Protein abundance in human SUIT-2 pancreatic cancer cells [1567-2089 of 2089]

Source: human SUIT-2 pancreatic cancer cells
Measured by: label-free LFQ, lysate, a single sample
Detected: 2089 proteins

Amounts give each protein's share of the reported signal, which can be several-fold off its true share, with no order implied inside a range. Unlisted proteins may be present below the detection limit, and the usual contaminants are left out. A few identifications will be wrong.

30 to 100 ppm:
gene name,name
ABCD3,ATP-binding cassette sub-family D member 3
ABCF2,ATP-binding cassette sub-family F member 2
AP2A2,AP-2 complex subunit alpha-2
BAIAP2L1,BAR/IMD domain-containing adapter protein 2-like 1
BYSL,Bystin
C11orf68,UPF0696 protein C11orf68
CAB39/CAB39L,Calcium-binding protein 39
CDK11B/CDK11A,Cyclin-dependent kinase 11B
COPS6,COP9 signalosome complex subunit 6
DHX30,ATP-dependent RNA helicase DHX30
DNAAF5,Dynein axonemal assembly factor 5
DNPEP,Aspartyl aminopeptidase
DPP9,Dipeptidyl peptidase 9
EXOSC7,Exosome complex component RRP42
FBLN1,Fibulin-1
GPD2,"Glycerol-3-phosphate dehydrogenase, mitochondrial"
IFI35,Interferon-induced 35 kDa protein
LSM12,Protein LSM12
MAK16,Protein MAK16 homolog
MOB4,MOB-like protein phocein
NT5DC1,5'-nucleotidase domain-containing protein 1
NUDT1,Oxidized purine nucleoside triphosphate hydrolase
NUP107,Nuclear pore complex protein Nup107
NUP214,Nuclear pore complex protein Nup214
OGA,Protein O-GlcNAcase
PDE12,"2',5'-phosphodiesterase 12"
PLRG1,Pleiotropic regulator 1
POFUT1,GDP-fucose protein O-fucosyltransferase 1
POGLUT3,Protein O-glucosyltransferase 3
PPP3CA/PPP3CB/PPP3CC,Protein phosphatase 3 catalytic subunit alpha
PRKAR1A,cAMP-dependent protein kinase type I-alpha regulatory subunit
PRPF31,U4/U6 small nuclear ribonucleoprotein Prp31
PSMG2,Proteasome assembly chaperone 2
PTBP3/PTBP2,Polypyrimidine tract-binding protein 3
RBM10/RBM5,RNA-binding protein 10
RBM12,RNA-binding protein 12
RO60,RNA-binding protein RO60
RPE/RPEL1,Ribulose-phosphate 3-epimerase
RRP1,Ribosomal RNA processing protein 1 homolog A
RUFY1/RUFY3,RUN and FYVE domain-containing protein 1
SRA1,Steroid receptor RNA activator 1
SRSF11,Serine/arginine-rich splicing factor 11
WDR43,WD repeat-containing protein 43

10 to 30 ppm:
symbol,description
ABCC4,ATP-binding cassette sub-family C member 4
ABHD14B,Putative protein-lysine deacylase ABHD14B
ABI1,Abl interactor 1
ABR,Active breakpoint cluster region-related protein
ACSL5,Long-chain-fatty-acid--CoA ligase 5
ADAM10,Disintegrin and metalloproteinase domain-containing protein 10
ADD1/ADD2,Alpha-adducin
AFDN,Afadin
AFG3L2,Mitochondrial inner membrane m-AAA protease component AFG3L2
AGFG1,Arf-GAP domain and FG repeat-containing protein 1
AGK,"Acylglycerol kinase, mitochondrial"
AGPS,"Alkyldihydroxyacetonephosphate synthase, peroxisomal"
AKR7A2,Aflatoxin B1 aldehyde reductase member 2
ALDH16A1,Aldehyde dehydrogenase family 16 member A1
AP1S1/AP1S2,AP-1 complex subunit sigma-1A
AP2S1,AP-2 complex subunit sigma
AP3M1,AP-3 complex subunit mu-1
AP3S1,AP-3 complex subunit sigma-1
APIP,Methylthioribulose-1-phosphate dehydratase
APLP2,Amyloid beta precursor like protein 2
ARFGAP1,ADP-ribosylation factor GTPase-activating protein 1
ARFIP1,Arfaptin-1
ARGLU1,Arginine and glutamate-rich protein 1
ARHGEF2,Rho guanine nucleotide exchange factor 2
ARL2,ADP-ribosylation factor-like protein 2
ARL3,ADP-ribosylation factor-like protein 3
ARMC10,Armadillo repeat-containing protein 10
ASPH,Aspartyl/asparaginyl beta-hydroxylase
ASPSCR1,Tether containing UBX domain for GLUT4
ATP6V0D1,V-type proton ATPase subunit d 1
ATP6V1E1/ATP6V1E2,V-type proton ATPase subunit E 1
ATP6V1G1/ATP6V1G2,V-type proton ATPase subunit G 1
ATXN2,Ataxin-2
BAG3,BAG family molecular chaperone regulator 3
BAIAP2,BAR/IMD domain-containing adapter protein 2
BCAR1/NEDD9,Breast cancer anti-estrogen resistance protein 1
BLVRB,Flavin reductase (NADPH)
BOD1L1,Biorientation of chromosomes in cell division protein 1-like 1
BPNT1,"3'(2'),5'-bisphosphate nucleotidase 1"
C11orf98,Uncharacterized protein C11orf98
C12orf57,Protein C10
CCAR1,Cell division cycle and apoptosis regulator protein 1
CCDC47,PAT complex subunit CCDC47
CCN1,CCN family member 1
CCS,Copper chaperone for superoxide dismutase
CDK5,Cyclin-dependent kinase 5
CDK9,Cyclin-dependent kinase 9
CEBPZ,CCAAT/enhancer-binding protein zeta
CFDP1,Craniofacial development protein 1
CHD4/CHD5/CHD3,Chromodomain-helicase-DNA-binding protein 4
CHERP,Calcium homeostasis endoplasmic reticulum protein
CHMP1A,Charged multivesicular body protein 1a
CIAO2B,Cytosolic iron-sulfur assembly component 2B
CKS1B,Cyclin-dependent kinases regulatory subunit 1
CLPB,Mitochondrial disaggregase
CLPP,"ATP-dependent Clp protease proteolytic subunit, mitochondrial"
CLPX,"ATP-dependent clpX-like chaperone, mitochondrial"
CMAS,N-acylneuraminate cytidylyltransferase
CMTM7,CKLF-like MARVEL transmembrane domain-containing protein 7
COA3,"Cytochrome c oxidase assembly factor 3 homolog, mitochondrial"
COASY,Bifunctional coenzyme A synthase
COLGALT1,Procollagen galactosyltransferase 1
COPG2,Coatomer subunit gamma-2
COPS5,COP9 signalosome complex subunit 5
COPS7B,COP9 signalosome complex subunit 7b
COPS8,COP9 signalosome complex subunit 8
CPOX,"Oxygen-dependent coproporphyrinogen-III oxidase, mitochondrial"
CPSF3,Cleavage and polyadenylation specificity factor subunit 3
CRELD2,Protein disulfide isomerase CRELD2
CROCC2,Ciliary rootlet coiled-coil protein 2
CSTF1,Cleavage stimulation factor subunit 1
CSTF3,Cleavage stimulation factor subunit 3
CTNNBL1,Beta-catenin-like protein 1
CTSA,Lysosomal protective protein
CTSC,Dipeptidyl peptidase 1
CTSZ,Cathepsin Z
CUL2,Cullin-2
CUL3,Cullin-3
CUL4A,Cullin-4A
CUL4B,Cullin-4B
CUL5,Cullin-5
CZIB,CXXC motif containing zinc binding protein
DBI,Acyl-CoA-binding protein
DCAF13,DDB1- and CUL4-associated factor 13
DCAF7,DDB1- and CUL4-associated factor 7
DCTD,Deoxycytidylate deaminase
DCTN5,Dynactin subunit 5
DCUN1D1,DCN1-like protein 1
DCUN1D5/DCUN1D4,DCN1-like protein 5
DCXR,L-xylulose reductase
DDX50,ATP-dependent RNA helicase DDX50
DDX54,ATP-dependent RNA helicase DDX54
DHFR/DHFR2,Dihydrofolate reductase
DHPS,Deoxyhypusine synthase
DHX29,ATP-dependent RNA helicase DHX29
DHX36,ATP-dependent DNA/RNA helicase DHX36
DIABLO,Diablo IAP-binding mitochondrial protein
DIMT1,Dimethyladenosine transferase
DLG1/DLG4,Disks large homolog 1
DNAJC10,DnaJ homolog subfamily C member 10
DNAJC19,Mitochondrial import inner membrane translocase subunit TIM14
DNTTIP2,Deoxynucleotidyltransferase terminal-interacting protein 2
DRAP1,Dr1-associated corepressor
DST,Dystonin
DUSP3,Dual specificity protein phosphatase 3
DYNLL2,"Dynein light chain 2, cytoplasmic"
ECI1,"Enoyl-CoA delta isomerase 1, mitochondrial"
EIF2B1,Translation initiation factor eIF2B subunit alpha
EIF2B2,Translation initiation factor eIF2B subunit beta
ELOVL1,Very long chain fatty acid elongase 1
ELP3,Elongator complex protein 3
EMC2,ER membrane protein complex subunit 2
EMD,Emerin
ENO2,Gamma-enolase
EPB41L1,Band 4.1-like protein 1
EPS15,Epidermal growth factor receptor substrate 15
EPS15L1,Epidermal growth factor receptor substrate 15-like 1
EPS8,Epidermal growth factor receptor kinase substrate 8
ERAP2,Endoplasmic reticulum aminopeptidase 2
ERC1,ELKS/Rab6-interacting/CAST family member 1
ERGIC3,Endoplasmic reticulum-Golgi intermediate compartment protein 3
EXOC4,Exocyst complex component 4
EXOSC1,Exosome complex component CSL4
EXOSC5,Exosome complex component RRP46
EXOSC6,Exosome complex component MTR3
EXOSC9,Exosome complex component RRP45
FAF1,FAS-associated factor 1
FAM114A1,Protein NOXP20
FDX1,"Adrenodoxin, mitochondrial"
FERMT1,Fermitin family homolog 1
FKBP11,Peptidyl-prolyl cis-trans isomerase FKBP11
FLYWCH2/FLYWCH1,FLYWCH family member 2
FMR1,Fragile X messenger ribonucleoprotein 1
FOXK1/FOXK2,Forkhead box protein K1
FTO,Alpha-ketoglutarate-dependent dioxygenase FTO
GALNT2,Polypeptide N-acetylgalactosaminyltransferase 2
GATAD2A,Transcriptional repressor p66-alpha
GBF1,Golgi-specific brefeldin A-resistance guanine nucleotide exchange factor 1
GCA,Grancalcin
GCLM,Glutamate--cysteine ligase regulatory subunit
GGH,Gamma-glutamyl hydrolase
GIGYF2,GRB10-interacting GYF protein 2
GNAI3,Guanine nucleotide-binding protein G(i) subunit alpha-3
GNL1,Guanine nucleotide-binding protein-like 1
GNS,N-acetylglucosamine-6-sulfatase
GPT2/GPT,Alanine aminotransferase 2
GRN,Progranulin
GTF2F1,General transcription factor IIF subunit 1
GTF2F2,General transcription factor IIF subunit 2
HBS1L,HBS1-like protein
HDAC2,Histone deacetylase 2
HDHD5,Haloacid dehalogenase-like hydrolase domain-containing 5
HEATR1,HEAT repeat-containing protein 1
HIBCH,"3-hydroxyisobutyryl-CoA hydrolase, mitochondrial"
HNF1B,Hepatocyte nuclear factor 1-beta
HPGD,15-hydroxyprostaglandin dehydrogenase [NAD(+)]
HRAS,GTPase HRas
HSPA14,Heat shock 70 kDa protein 14
IARS2,"Isoleucine--tRNA ligase, mitochondrial"
IDH2,"Isocitrate dehydrogenase [NADP], mitochondrial"
IGF2R,Cation-independent mannose-6-phosphate receptor
IK,Protein Red
IKBIP,Inhibitor of nuclear factor kappa-B kinase-interacting protein
ILKAP,Integrin-linked kinase-associated serine/threonine phosphatase 2C
INPP1,Inositol polyphosphate 1-phosphatase
IPO11,Importin-11
IRF2BPL/IRF2BP2,Probable E3 ubiquitin-protein ligase IRF2BPL
ISYNA1,Inositol-3-phosphate synthase 1
ITGA3,Integrin alpha-3
ITPA,Inosine triphosphate pyrophosphatase
ITPK1,Inositol-tetrakisphosphate 1-kinase
IVD,"Isovaleryl-CoA dehydrogenase, mitochondrial"
IWS1,Protein IWS1 homolog
KCMF1,E3 ubiquitin-protein ligase KCMF1
KIF13B,Kinesin-like protein KIF13B
KIF2A/KIF2B,Kinesin-like protein KIF2A
KIF2C,Kinesin-like protein KIF2C
LARP4,La-related protein 4
LARP7,La-related protein 7
LMO7,LIM domain only protein 7
LRRC40,Leucine-rich repeat-containing protein 40
LSM1,U6 snRNA-associated Sm-like protein LSm1
MACROD1,ADP-ribose glycohydrolase MACROD1
MCMBP,Mini-chromosome maintenance complex-binding protein
MEMO1,Protein MEMO1
MET/FRK/MST1R,Hepatocyte growth factor receptor
MGST1,Microsomal glutathione S-transferase 1
MICAL3,[F-actin]-monooxygenase MICAL3
MIEN1,Migration and invasion enhancer 1
MLEC,Malectin
MOB1A,MOB kinase activator 1A
MOV10,Helicase MOV-10
MPRIP,Myosin phosphatase Rho-interacting protein
MPST,3-mercaptopyruvate sulfurtransferase
MRPL10,Large ribosomal subunit protein uL10m
MRPL21,Large ribosomal subunit protein bL21m
MRPL22,Large ribosomal subunit protein uL22m
MRPL37,Large ribosomal subunit protein mL37
MRPL38,Large ribosomal subunit protein mL38
MRPL47,Large ribosomal subunit protein uL29m
MRPL49,Large ribosomal subunit protein mL49
MRPL9,Large ribosomal subunit protein bL9m
MRPS16,Small ribosomal subunit protein bS16m
MRPS18B,Small ribosomal subunit protein mS40
MRPS2,Small ribosomal subunit protein uS2m
MRPS23,Small ribosomal subunit protein mS23
MRPS27,Small ribosomal subunit protein mS27
MRPS34,Small ribosomal subunit protein mS34
MRPS35,Small ribosomal subunit protein mS35
MRPS9,Small ribosomal subunit protein uS9m
MRRF,"Ribosome-recycling factor, mitochondrial"
MTA2,Metastasis-associated protein MTA2
MYO18A,Unconventional myosin-XVIIIa
MZT2A/MZT2B,Mitotic-spindle organizing protein 2A
NAA25,"N-alpha-acetyltransferase 25, NatB auxiliary subunit"
NAE1,NEDD8-activating enzyme E1 regulatory subunit
NAGA,Alpha-N-acetylgalactosaminidase
NCAPH,Condensin complex subunit 2
NDRG3,Protein NDRG3
NDUFA12,NADH dehydrogenase [ubiquinone] 1 alpha subcomplex subunit 12
NDUFA13,NADH dehydrogenase [ubiquinone] 1 alpha subcomplex subunit 13
NDUFA7,NADH dehydrogenase [ubiquinone] 1 alpha subcomplex subunit 7
NDUFAF3,NADH dehydrogenase [ubiquinone] 1 alpha subcomplex assembly factor 3
NDUFB4,NADH dehydrogenase [ubiquinone] 1 beta subcomplex subunit 4
NDUFB7,NADH dehydrogenase [ubiquinone] 1 beta subcomplex subunit 7
NDUFS4,"NADH dehydrogenase [ubiquinone] iron-sulfur protein 4, mitochondrial"
NDUFS6,"NADH dehydrogenase [ubiquinone] iron-sulfur protein 6, mitochondrial"
NECAP2,Adaptin ear-binding coat-associated protein 2
NELFB,Negative elongation factor B
NELFE,Negative elongation factor E
NFKB1,Nuclear factor NF-kappa-B p105 subunit
NHERF2,Na(+)/H(+) exchange regulatory cofactor NHE-RF2
NHLRC2,NHL repeat-containing protein 2
NIFK,MKI67 FHA domain-interacting nucleolar phosphoprotein
NIT1,Deaminated glutathione amidase
NOC4L,Nucleolar complex protein 4 homolog
NOL3,Nucleolar protein 3
NOL6,Nucleolar protein 6
NRDC,Nardilysin
NT5C3A,Cytosolic 5'-nucleotidase 3A
NUMB,Protein numb homolog
NUP153,Nuclear pore complex protein Nup153
NUP160,Nuclear pore complex protein Nup160
NUP35,Nucleoporin NUP35
NUP37,Nucleoporin Nup37
NUP54,Nucleoporin p54
NUP88,Nuclear pore complex protein Nup88
NXF1,Nuclear RNA export factor 1
OCIAD2,OCIA domain-containing protein 2
OGT,UDP-N-acetylglucosamine--peptide N-acetylglucosaminyltransferase 110 kDa subunit
OSBP/OSBP2,Oxysterol-binding protein 1
OTUD6B,Deubiquitinase OTUD6B
OXSR1,Serine/threonine-protein kinase OSR1
PAK4/PAK5,Serine/threonine-protein kinase PAK 4
PALS2,Protein PALS2
PAPOLA/PAPOLB/PAPOLG,Poly(A) polymerase alpha
PBDC1,Protein PBDC1
PDCD4,Programmed cell death protein 4
PDHX,"Pyruvate dehydrogenase protein X component, mitochondrial"
PDS5A/PDS5B,Sister chromatid cohesion protein PDS5 homolog A
PEF1,Peflin
PGP,Glycerol-3-phosphate phosphatase
PGRMC1,Membrane-associated progesterone receptor component 1
PHAX,Phosphorylated adapter RNA export protein
PHF6,PHD finger protein 6
PIH1D1,PIH1 domain-containing protein 1
PIN1/PIN1P1,Peptidyl-prolyl cis-trans isomerase NIMA-interacting 1
PLBD1,Phospholipase B-like 1
PLEK2,Pleckstrin-2
PML,Protein PML
POLD1,DNA polymerase delta catalytic subunit
POLD3,DNA polymerase delta subunit 3
POLDIP2,Polymerase delta-interacting protein 2
POLDIP3,Polymerase delta-interacting protein 3
POLE3,DNA polymerase epsilon subunit 3
POLR1E,DNA-directed RNA polymerase I subunit RPA49
POLR1G,DNA-directed RNA polymerase I subunit RPA34
POLR2B,DNA-directed RNA polymerase II subunit RPB2
POLR2C,DNA-directed RNA polymerase II subunit RPB3
PON2,Serum paraoxonase/arylesterase 2
POR,NADPH--cytochrome P450 reductase
PPID,Peptidyl-prolyl cis-trans isomerase D
PPIL3,Peptidyl-prolyl cis-trans isomerase-like 3
PPM1B,Protein phosphatase 1B
PPP2R5C/PPP2R5B,Serine/threonine-protein phosphatase 2A 56 kDa regulatory subunit gamma isoform
PPP6R3,Serine/threonine-protein phosphatase 6 regulatory subunit 3
PPT1,Palmitoyl-protein thioesterase 1
PRKCA/PRKCB,Protein kinase C alpha type
PRKRA,Interferon-inducible double-stranded RNA-dependent protein kinase activator A
PRMT3,Protein arginine N-methyltransferase 3
PRPSAP1,Phosphoribosyl pyrophosphate synthase-associated protein 1
PRPSAP2,Phosphoribosyl pyrophosphate synthase-associated protein 2
PRRC2A,Protein PRRC2A
PRRC2C,Protein PRRC2C
PRSS23,Serine protease 23
PTCD3,Small ribosomal subunit protein mS39
PTP4A2,Protein tyrosine phosphatase type IVA 2
PUM1,Pumilio homolog 1
PUM3,Pumilio homolog 3
PUS1,Pseudouridylate synthase 1 homolog
PUS7,Pseudouridylate synthase 7 homolog
PWP2,Periodic tryptophan protein 2 homolog
PYCARD,Apoptosis-associated speck-like protein containing a CARD
PYCR3,Pyrroline-5-carboxylate reductase 3
PYM1,Partner of Y14 and mago
RAB21,Ras-related protein Rab-21
RAB34,Ras-related protein Rab-34
RAB5A,Ras-related protein Rab-5A
RAB8A/RAB3B/RAB3C,Ras-related protein Rab-8A
RABGAP1/RABGAP1L,Rab GTPase-activating protein 1
RAD21/RAD21L1,Double-strand-break repair protein rad21 homolog
RANBP3,Ran-binding protein 3
RBM17,Splicing factor 45
RBM22,Pre-mRNA-splicing factor RBM22
RBM26,RNA-binding protein 26
RBM27,RNA-binding protein 27
RBMS1/RBMS3,"RNA-binding motif, single-stranded-interacting protein 1"
RCL1,RNA 3'-terminal phosphate cyclase-like protein
REEP5,Receptor expression-enhancing protein 5
RER1,Protein RER1
RFC3,Replication factor C subunit 3
RGS10,Regulator of G-protein signaling 10
RHOG/RHOJ/RHOQ,Rho-related GTP-binding protein RhoG
RLIG1,RNA ligase 1
RNF2,E3 ubiquitin-protein ligase RING2
RRBP1,Ribosome-binding protein 1
RRM2,Ribonucleoside-diphosphate reductase subunit M2
RSF1,Remodeling and spacing factor 1
RTCA,RNA 3'-terminal phosphate cyclase
SAMM50,Sorting and assembly machinery component 50 homolog
SAR1B,Small COPII coat GTPase SAR1B
SDF2L1,Stromal cell-derived factor 2-like protein 1
SEC24A,Protein transport protein Sec24A
SEPHS1,"Selenide, water dikinase 1"
SERPINB1,Leukocyte elastase inhibitor
SETD3,Actin-histidine N-methyltransferase
SH3BGRL,Adapter SH3BGRL
SHC1,SHC-transforming protein 1
SHMT1,"Serine hydroxymethyltransferase, cytosolic"
SLC25A1,"Tricarboxylate transport protein, mitochondrial"
SLC25A13,"Electrogenic aspartate/glutamate antiporter SLC25A13, mitochondrial"
SLC29A1,Equilibrative nucleoside transporter 1
SMNDC1,Survival of motor neuron-related-splicing factor 30
SNAP29,Synaptosomal-associated protein 29
SORT1,Sortilin
SP100/SP140L,Nuclear autoantigen Sp-100
SPAG7,Sperm-associated antigen 7
SPART,Spartin
SPC24,Kinetochore protein Spc24
SPC25,Kinetochore protein Spc25
SPCS3,Signal peptidase complex subunit 3
SQOR,"Sulfide:quinone oxidoreductase, mitochondrial"
SRC,Proto-oncogene tyrosine-protein kinase Src
SRP19,Signal recognition particle 19 kDa protein
SRP54,Signal recognition particle subunit SRP54
STAM,Signal transducing adapter molecule 1
STK26,Serine/threonine-protein kinase 26
STK4,Serine/threonine-protein kinase 4
STT3B,Dolichyl-diphosphooligosaccharide--protein glycosyltransferase subunit STT3B
SUCLG2,"Succinate--CoA ligase [GDP-forming] subunit beta, mitochondrial"
SUMF2,Inactive C-alpha-formylglycine-generating enzyme 2
SYNJ2BP,Synaptojanin-2-binding protein
TATDN1,Deoxyribonuclease TATDN1
TBC1D15,TBC1 domain family member 15
TBCE/CHTF18,Tubulin-specific chaperone E
TBRG4,FAST kinase domain-containing protein 4
TFCP2/UBP1,Alpha-globin transcription factor CP2
TGFB1I1,Transforming growth factor beta-1-induced transcript 1 protein
THOC6,THO complex subunit 6
TIGAR,"Fructose-2,6-bisphosphatase TIGAR"
TIMM10,Mitochondrial import inner membrane translocase subunit Tim10
TK1,"Thymidine kinase, cytosolic"
TMA7,Translation machinery-associated protein 7
TNS3/TNS2,Tensin-3
TRAPPC3,Trafficking protein particle complex subunit 3
TRIP10,Cdc42-interacting protein 4
TRIR,Telomerase RNA component interacting RNase
TXNDC9,Thioredoxin domain-containing protein 9
U2SURP,U2 snRNP-associated SURP motif-containing protein
UBAP2,Ubiquitin-associated protein 2
UBE2E1/UBE2E3,Ubiquitin-conjugating enzyme E2 E1
UBE2O,(E3-independent) E2 ubiquitin-conjugating enzyme
UBE3C,Ubiquitin-protein ligase E3C
UBLCP1,Ubiquitin-like domain-containing CTD phosphatase 1
UBQLN2,Ubiquilin-2
UBTF,Nucleolar transcription factor 1
UBXN7,UBX domain-containing protein 7
UCK2,Uridine-cytidine kinase 2
UNC45A,Protein unc-45 homolog A
UQCR10,Cytochrome b-c1 complex subunit 9
UQCRQ,Cytochrome b-c1 complex subunit 8
USP11,Ubiquitin carboxyl-terminal hydrolase 11
USP15,Ubiquitin carboxyl-terminal hydrolase 15
USP39,Ubiquitin carboxyl-terminal hydrolase 39
USP47,Ubiquitin carboxyl-terminal hydrolase 47
USP9X/USP9Y,Ubiquitin carboxyl-terminal hydrolase 9X
UTP14A/UTP14C,U3 small nucleolar RNA-associated protein 14 homolog A
UTP15,U3 small nucleolar RNA-associated protein 15 homolog
VAMP5,Vesicle-associated membrane protein 5
VAT1,Synaptic vesicle membrane protein VAT-1 homolog
VMP1,Vacuole membrane protein 1
VPS26B,Vacuolar protein sorting-associated protein 26B
VPS28,Vacuolar protein sorting-associated protein 28 homolog
WASF2/WASF3,Actin-binding protein WASF2
WDFY1,WD repeat and FYVE domain-containing protein 1
WDHD1,WD repeat and HMG-box DNA-binding protein 1
WDR11,WD repeat-containing protein 11
WDR4,tRNA (guanine-N(7)-)-methyltransferase non-catalytic subunit WDR4
WDR82,WD repeat-containing protein 82
WNK1/WNK4/WNK2,Serine/threonine-protein kinase WNK1
YARS2,"Tyrosine--tRNA ligase, mitochondrial"
YES1/FYN/HCK/…,Tyrosine-protein kinase Yes
ZFR,Zinc finger RNA-binding protein
ZMPSTE24,CAAX prenyl protease 1 homolog
ZNF622,Cytoplasmic 60S subunit biogenesis factor ZNF622
ZNF706,Zinc finger protein 706
ZW10,Centromere/kinetochore protein zw10 homolog

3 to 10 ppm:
gene,protein name
AASS,"Alpha-aminoadipic semialdehyde synthase, mitochondrial"
ALAS1,"5-aminolevulinate synthase, non-specific, mitochondrial"
ALCAM,CD166 antigen
ANAPC1,Anaphase-promoting complex subunit 1
ARMC8,Armadillo repeat-containing protein 8
CDC123,Translation initiation factor eIF2 assembly protein
CEBPB,CCAAT/enhancer-binding protein beta
COMMD1,COMM domain-containing protein 1
DCTN6,Dynactin subunit 6
DDA1,DET1- and DDB1-associated protein 1
DDX52,Probable ATP-dependent RNA helicase DDX52
DHX38,Pre-mRNA-splicing factor ATP-dependent RNA helicase PRP16
ECD,Protein ecdysoneless homolog
FRG1,Protein FRG1
GADD45GIP1,Large ribosomal subunit protein mL64
GTF2E2,Transcription initiation factor IIE subunit beta
HEATR3,HEAT repeat-containing protein 3
INTS3,Integrator complex subunit 3
KIF1B/KIF1A,Kinesin-like protein KIF1B
LAMTOR2,Ragulator complex protein LAMTOR2
LANCL2,LanC-like protein 2
LIG1,DNA ligase 1
METAP2,Methionine aminopeptidase 2
MICU2,"Calcium uptake protein 2, mitochondrial"
MLH1,DNA mismatch repair protein Mlh1
MTX1,Metaxin-1
NADSYN1,Glutamine-dependent NAD(+) synthetase
NCK1/NCK2,SH2/SH3 adapter protein NCK1
NECAP1,Adaptin ear-binding coat-associated protein 1
NT5C2,Cytosolic purine 5'-nucleotidase
NUP188,Nucleoporin NUP188
PELO,Protein pelota homolog
PHC2/PHC3,Polyhomeotic-like protein 2
PLCB3,"1-phosphatidylinositol 4,5-bisphosphate phosphodiesterase beta-3"
RBM7,RNA-binding protein 7
RIN1,Ras and Rab interactor 1
RING1,E3 ubiquitin-protein ligase RING1
RNASEH2A,Ribonuclease H2 subunit A
RSRC2,Arginine/serine-rich coiled-coil protein 2
SENP1,Sentrin-specific protease 1
SLC38A4,Sodium-coupled neutral amino acid transporter 4
SPAG5,Sperm-associated antigen 5
SRGAP2/SRGAP2B/SRGAP2C,SLIT-ROBO Rho GTPase-activating protein 2
STAMBPL1,AMSH-like protease
STK3,Serine/threonine-protein kinase 3
SUGP2,SURP and G-patch domain-containing protein 2
TBCD,Tubulin-specific chaperone D
TCEAL4,Transcription elongation factor A protein-like 4
THOC5,THO complex subunit 5
TM9SF1,Transmembrane 9 superfamily member 1
TPRKB,EKC/KEOPS complex subunit TPRKB
UTP6,U3 small nucleolar RNA-associated protein 6 homolog
WDR3,WD repeat-containing protein 3
YTHDC1,YTH domain-containing protein 1
ZC3H18,Zinc finger CCCH domain-containing protein 18
ZMYND8,MYND-type zinc finger-containing chromatin reader ZMYND8

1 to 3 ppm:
gene,protein name
AGAP3,"Arf-GAP with GTPase, ANK repeat and PH domain-containing protein 3"
ATM,Serine-protein kinase ATM
CCNT1,Cyclin-T1
GOLGA4,Golgin subfamily A member 4
PPP1R10,Serine/threonine-protein phosphatase 1 regulatory subunit 10
USP19,Ubiquitin carboxyl-terminal hydrolase 19
YRDC,Threonylcarbamoyl-AMP synthase